**Caenorhabditis elegans orai-1 Protein orai**

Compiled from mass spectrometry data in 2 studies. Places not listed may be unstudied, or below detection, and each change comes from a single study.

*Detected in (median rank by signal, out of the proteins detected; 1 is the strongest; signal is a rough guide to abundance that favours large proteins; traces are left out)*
- whole body  no. 3200 of 5300 (1 study)
- L4 larva  no. 3400 of 6000 (1 study)
- young adult  no. 3800 of 5400 (1 study)